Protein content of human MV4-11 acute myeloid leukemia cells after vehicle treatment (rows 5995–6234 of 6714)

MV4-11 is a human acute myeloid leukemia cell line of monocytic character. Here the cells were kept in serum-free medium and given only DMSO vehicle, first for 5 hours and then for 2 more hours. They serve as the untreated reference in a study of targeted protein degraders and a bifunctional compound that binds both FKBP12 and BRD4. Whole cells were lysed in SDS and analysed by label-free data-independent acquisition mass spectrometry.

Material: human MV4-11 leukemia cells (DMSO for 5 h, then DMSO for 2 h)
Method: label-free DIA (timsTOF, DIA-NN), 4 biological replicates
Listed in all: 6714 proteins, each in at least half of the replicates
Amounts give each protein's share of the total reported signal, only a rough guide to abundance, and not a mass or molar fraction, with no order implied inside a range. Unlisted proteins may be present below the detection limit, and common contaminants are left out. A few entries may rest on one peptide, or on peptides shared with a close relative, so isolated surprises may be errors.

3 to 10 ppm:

| gene | protein name |
| --- | --- |
| AADACL4 | Arylacetamide deacetylase-like 4 |
| ABHD5 | 1-acylglycerol-3-phosphate O-acyltransferase ABHD5 |
| ACTR6 | Actin-related protein 6 |
| ACTR8 | Actin-related protein 8 |
| ALG10/ALG10B | Dol-P-Glc:Glc(2)Man(9)GlcNAc(2)-PP-Dol alpha-1,2-glucosyltransferase |
| ALKBH6 | Probable RNA/DNA demethylase ALKBH6 |
| AMOTL1 | Angiomotin-like protein 1 |
| ANKLE1 | Ankyrin repeat and LEM domain-containing protein 1 |
| AP5B1 | AP-5 complex subunit beta-1 |
| ARID4A | AT-rich interactive domain-containing protein 4A |
| ARL8A | ADP-ribosylation factor-like protein 8A |
| ATG4C | Cysteine protease ATG4C |
| ATP11C | Phospholipid-transporting ATPase IG |
| ATP23 | Mitochondrial inner membrane protease ATP23 homolog |
| B3GALNT2 | UDP-GalNAc:beta-1,3-N-acetylgalactosaminyltransferase 2 |
| BAD | Bcl2-associated agonist of cell death |
| BAHCC1 | BAH and coiled-coil domain-containing protein 1 |
| BCL2L11 | Bcl-2-like protein 11 |
| BLTP3A | Bridge-like lipid transfer protein family member 3A |
| BLTP3B | Bridge-like lipid transfer protein family member 3B |
| BTBD9 | BTB/POZ domain-containing protein 9 |
| BUB1B | Mitotic checkpoint serine/threonine-protein kinase BUB1 beta |
| C1orf174 | UPF0688 protein C1orf174 |
| C6orf47 | Uncharacterized protein C6orf47 |
| CAMSAP1 | Calmodulin-regulated spectrin-associated protein 1 |
| CASP12 | Inactive caspase-12 |
| CASTOR2 | Cytosolic arginine sensor for mTORC1 subunit 2 |
| CCNL1 | Cyclin-L1 |
| CD101 | Immunoglobulin superfamily member 2 |
| CD81 | CD81 antigen |
| CDAN1 | Codanin-1 |
| CDC25C | M-phase inducer phosphatase 3 |
| CDCA2 | Cell division cycle-associated protein 2 |
| CEP250 | Centrosome-associated protein CEP250 |
| CEP41 | Centrosomal protein of 41 kDa |
| CGREF1 | Cell growth regulator with EF hand domain protein 1 |
| CHFR | E3 ubiquitin-protein ligase CHFR |
| CKS2 | Cyclin-dependent kinases regulatory subunit 2 |
| CLEC12A | C-type lectin domain family 12 member A |
| CLEC16A | Protein CLEC16A |
| CLK2 | Dual specificity protein kinase CLK2 |
| CMC1 | COX assembly mitochondrial protein homolog |
| CNOT6 | CCR4-NOT transcription complex subunit 6 |
| COL18A1 | Collagen alpha-1(XVIII) chain |
| COL1A2 | Collagen alpha-2(I) chain |
| COL3A1 | Collagen alpha-1(III) chain |
| COX16 | Cytochrome c oxidase assembly protein COX16 homolog, mitochondrial |
| COX18 | Cytochrome c oxidase assembly protein COX18, mitochondrial |
| CPB2 | Carboxypeptidase B2 |
| CPTP | Ceramide-1-phosphate transfer protein |
| CRLF3 | Cytokine receptor-like factor 3 |
| CRTC3 | CREB-regulated transcription coactivator 3 |
| CTNND1 | Catenin delta-1 |
| DAZAP2 | DAZ-associated protein 2 |
| DENND2D | DENN domain-containing protein 2D |
| DEPDC5 | GATOR1 complex protein DEPDC5 |
| DGKE | Diacylglycerol kinase epsilon |
| DHRSX | Polyprenol dehydrogenase |
| DMAC1 | Distal membrane-arm assembly complex protein 1 |
| DOLPP1 | Dolichyldiphosphatase 1 |
| DPP4 | Dipeptidyl peptidase 4 |
| DTX2 | Probable E3 ubiquitin-protein ligase DTX2 |
| EDEM2 | ER degradation-enhancing alpha-mannosidase-like protein 2 |
| EFNB1 | Ephrin-B1 |
| ELOVL5 | Very long chain fatty acid elongase 5 |
| ENTR1 | Endosome-associated-trafficking regulator 1 |
| ETNK1 | Ethanolamine kinase 1 |
| EVI2A | Protein EVI2A |
| FAM210B | Protein FAM210B, mitochondrial |
| FAM83H | Protein FAM83H |
| FANCE | Fanconi anemia group E protein |
| FBXO46 | F-box only protein 46 |
| FBXW5 | F-box/WD repeat-containing protein 5 |
| FIGNL1 | Fidgetin-like protein 1 |
| FOXO3 | Forkhead box protein O3 |
| FOXP2 | Forkhead box protein P2 |
| FOXP4 | Forkhead box protein P4 |
| FPGT | Fucose-1-phosphate guanylyltransferase |
| FZD7 | Frizzled-7 |
| GAB2 | GRB2-associated-binding protein 2 |
| GALNT6 | Polypeptide N-acetylgalactosaminyltransferase 6 |
| GATB | Glutamyl-tRNA(Gln) amidotransferase subunit B, mitochondrial |
| GCC2 | GRIP and coiled-coil domain-containing protein 2 |
| GEMIN6 | Gem-associated protein 6 |
| GLCE | D-glucuronyl C5-epimerase |
| GLRX2 | Glutaredoxin-2, mitochondrial |
| GNAI1 | Guanine nucleotide-binding protein G(i) subunit alpha-1 |
| GORASP1 | Golgi reassembly-stacking protein 1 |
| GPR180 | Integral membrane protein GPR180 |
| GSE1 | Genetic suppressor element 1 |
| GTSE1 | G2 and S phase-expressed protein 1 |
| HACE1 | E3 ubiquitin-protein ligase HACE1 |
| HJURP | Holliday junction recognition protein |
| HMGN5 | High mobility group nucleosome-binding domain-containing protein 5 |
| IBTK | Inhibitor of Bruton tyrosine kinase |
| IFNGR1 | Interferon gamma receptor 1 |
| IFT122 | Intraflagellar transport protein 122 homolog |
| IFT74 | Intraflagellar transport protein 74 homolog |
| IGDCC4 | Immunoglobulin superfamily DCC subclass member 4 |
| IL13RA1 | Interleukin-13 receptor subunit alpha-1 |
| INTS6L | Integrator complex subunit 6-like |
| JMY | Junction-mediating and -regulatory protein |
| KANSL2 | KAT8 regulatory NSL complex subunit 2 |
| KBTBD2 | Kelch repeat and BTB domain-containing protein 2 |
| KCMF1 | E3 ubiquitin-protein ligase KCMF1 |
| KCNN2 | Small conductance calcium-activated potassium channel protein 2 |
| KCTD10 | BTB/POZ domain-containing adapter for CUL3-mediated RhoA degradation protein 3 |
| KCTD12 | BTB/POZ domain-containing protein KCTD12 |
| KDM4C | Lysine-specific demethylase 4C |
| KLHL7 | Kelch-like protein 7 |
| KMT2C | Histone-lysine N-methyltransferase 2C |
| KMT5C | Histone-lysine N-methyltransferase KMT5C |
| KNL1 | Outer kinetochore KNL1 complex subunit KNL1 |
| KRIT1 | Krev interaction trapped protein 1 |
| LPP | Lipoma-preferred partner |
| LRP8 | Low-density lipoprotein receptor-related protein 8 |
| LY9 | T-lymphocyte surface antigen Ly-9 |
| MALT1 | Mucosa-associated lymphoid tissue lymphoma translocation protein 1 |
| MCRIP2 | MAPK regulated corepressor interacting protein 2 |
| MCUR1 | Mitochondrial calcium uniporter regulator 1 |
| MED21 | Mediator of RNA polymerase II transcription subunit 21 |
| MGMT | Methylated-DNA--protein-cysteine methyltransferase |
| MID1IP1 | Mid1-interacting protein 1 |
| MINK1 | Misshapen-like kinase 1 |
| MMACHC | Cyanocobalamin reductase / alkylcobalamin dealkylase |
| MPO | Myeloperoxidase |
| MRGBP | MRG/MORF4L-binding protein |
| MRM1 | rRNA methyltransferase 1, mitochondrial |
| MSL1 | Male-specific lethal 1 homolog |
| MSL2 | E3 ubiquitin-protein ligase MSL2 |
| MT-CO3 | Cytochrome c oxidase subunit 3 |
| MTMR1 | Phosphatidylinositol-3-phosphate phosphatase MTMR1 |
| MTMR2 | Phosphatidylinositol-3,5-bisphosphate 3-phosphatase MTMR2 |
| MTRR | Methionine synthase reductase |
| MX2 | Interferon-induced GTP-binding protein Mx2 |
| MYL6B | Myosin light chain 6B |
| NAA16 | N-alpha-acetyltransferase 16, NatA auxiliary subunit |
| NDST2 | Bifunctional heparan sulfate N-deacetylase/N-sulfotransferase 2 |
| NDUFAF5 | Arginine-hydroxylase NDUFAF5, mitochondrial |
| NEIL2 | Endonuclease 8-like 2 |
| NFKBIA | NF-kappa-B inhibitor alpha |
| NMRK1 | Nicotinamide riboside kinase 1 |
| NOTCH2 | Neurogenic locus notch homolog protein 2 |
| NSD1 | Histone-lysine N-methyltransferase, H3 lysine-36 specific |
| NUS1 | Dehydrodolichyl diphosphate synthase complex subunit NUS1 |
| NXN | Nucleoredoxin |
| OAS2 | 2'-5'-oligoadenylate synthase 2 |
| ORMDL1 | ORM1-like protein 1 |
| ORMDL2 | ORM1-like protein 2 |
| OTUD7B | OTU domain-containing protein 7B |
| PARP9 | Protein mono-ADP-ribosyltransferase PARP9 |
| PCMTD2 | Protein-L-isoaspartate O-methyltransferase domain-containing protein 2 |
| PCNX3 | Pecanex-like protein 3 |
| PEX26 | Peroxisome assembly protein 26 |
| PHACTR4 | Phosphatase and actin regulator 4 |
| PIAS2 | E3 SUMO-protein ligase PIAS2 |
| PIGN | GPI ethanolamine phosphate transferase 1 |
| PKMYT1 | Membrane-associated tyrosine- and threonine-specific cdc2-inhibitory kinase |
| POLM | DNA-directed DNA/RNA polymerase mu |
| POLR3H | DNA-directed RNA polymerase III subunit RPC8 |
| PPP2R3C | Serine/threonine-protein phosphatase 2A regulatory subunit B'' subunit gamma |
| PRKCE | Protein kinase C epsilon type |
| PRR14 | Proline-rich protein 14 |
| PRR14L | Protein PRR14L |
| PSMG4 | Proteasome assembly chaperone 4 |
| RAB6D/RAB6C | Ras-related protein Rab-6D |
| RAD1 | Cell cycle checkpoint protein RAD1 |
| RALGAPA1 | Ral GTPase-activating protein subunit alpha-1 |
| RANGRF | Ran guanine nucleotide release factor |
| RCCD1 | RCC1 domain-containing protein 1 |
| RENBP | N-acylglucosamine 2-epimerase |
| RFK | Riboflavin kinase |
| RGL2 | Ral guanine nucleotide dissociation stimulator-like 2 |
| RGP1 | RAB6A-GEF complex partner protein 2 |
| RHOF | Rho-related GTP-binding protein RhoF |
| RIGI | Antiviral innate immune response receptor RIG-I |
| RPIA | Ribose-5-phosphate isomerase |
| RRN3 | RNA polymerase I-specific transcription initiation factor RRN3 |
| RTTN | Rotatin |
| S100B | Protein S100-B |
| SCRN2 | Secernin-2 |
| SDHC | Succinate dehydrogenase cytochrome b560 subunit, mitochondrial |
| SELENOS | Selenoprotein S |
| SETD1B | Histone-lysine N-methyltransferase SETD1B |
| SETD7 | Histone-lysine N-methyltransferase SETD7 |
| SFR1 | Swi5-dependent recombination DNA repair protein 1 homolog |
| SIGLEC6 | Sialic acid-binding Ig-like lectin 6 |
| SIK3 | Serine/threonine-protein kinase SIK3 |
| SKA3 | Spindle and kinetochore-associated protein 3 |
| SLC20A2 | Sodium-dependent phosphate transporter 2 |
| SLC25A32 | Solute carrier family 25 member 32 |
| SNRNP35 | U11/U12 small nuclear ribonucleoprotein 35 kDa protein |
| SNX14 | Sorting nexin-14 |
| SNX30 | Sorting nexin-30 |
| SOWAHD | Ankyrin repeat domain-containing protein SOWAHD |
| SP1 | Transcription factor Sp1 |
| SP2 | Transcription factor Sp2 |
| SRD5A3 | Polyprenal reductase |
| STAG3 | Cohesin subunit SA-3 |
| SUPT20H | Transcription factor SPT20 homolog |
| TANGO6 | Transport and Golgi organization protein 6 homolog |
| TCF12 | Transcription factor 12 |
| TCF19 | Transcription factor 19 |
| TFE3 | Transcription factor E3 |
| TJAP1 | Tight junction-associated protein 1 |
| TMEM121B | Transmembrane protein 121B |
| TMEM143 | Transmembrane protein 143 |
| TMEM222 | Transmembrane protein 222 |
| TNFRSF10A | Tumor necrosis factor receptor superfamily member 10A |
| TNFSF9 | Tumor necrosis factor ligand superfamily member 9 |
| TRAPPC13 | Trafficking protein particle complex subunit 13 |
| TRIM41 | E3 ubiquitin-protein ligase TRIM41 |
| TRIO | Triple functional domain protein |
| TRPM4 | Transient receptor potential cation channel subfamily M member 4 |
| TTC17 | Tetratricopeptide repeat protein 17 |
| TUT1 | Speckle targeted PIP5K1A-regulated poly(A) polymerase |
| TWNK | Twinkle mtDNA helicase |
| TXNDC11 | Thioredoxin domain-containing protein 11 |
| UBXN8 | UBX domain-containing protein 8 |
| UQCC3 | Ubiquinol-cytochrome-c reductase complex assembly factor 3 |
| URGCP | Up-regulator of cell proliferation |
| VAMP2 | Vesicle-associated membrane protein 2 |
| VARS2 | Valine--tRNA ligase, mitochondrial |
| WDR19 | WD repeat-containing protein 19 |
| WDR62 | WD repeat-containing protein 62 |
| WHR1 | Winged helix repair factor 1 |
| YES1 | Tyrosine-protein kinase Yes |
| YJU2B | Probable splicing factor YJU2B |
| ZBED1 | E3 SUMO-protein ligase ZBED1 |
| ZBTB2 | Zinc finger and BTB domain-containing protein 2 |
| ZDHHC18 | Palmitoyltransferase ZDHHC18 |
| ZFYVE16 | Zinc finger FYVE domain-containing protein 16 |
| ZNF189 | Zinc finger protein 189 |
| ZNF195 | Zinc finger protein 195 |
| ZNF225 | Zinc finger protein 225 |
| ZNF593 | Zinc finger protein 593 |
| ZNF616 | Zinc finger protein 616 |
| ZNF623 | Zinc finger protein 623 |
| ZNF646 | Zinc finger protein 646 |
| ZNF888 | Zinc finger protein 888 |